**ATPvA1 (Vacuolar ATP synthase, subunit A) in Chlamydomonas reinhardtii**

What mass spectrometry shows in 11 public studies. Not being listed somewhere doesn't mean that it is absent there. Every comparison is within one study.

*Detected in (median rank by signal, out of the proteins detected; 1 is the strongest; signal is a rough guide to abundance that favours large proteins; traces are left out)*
cultured cells — rank 250 of 1900 (9 studies, middle half 110 to 310)

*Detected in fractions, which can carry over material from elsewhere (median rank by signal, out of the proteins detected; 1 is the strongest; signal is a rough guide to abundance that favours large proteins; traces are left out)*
flagella, membrane and matrix — rank 110 of 560 (1 study)
cultured cells, extracellular vesicles — rank 210 of 1400 (1 study)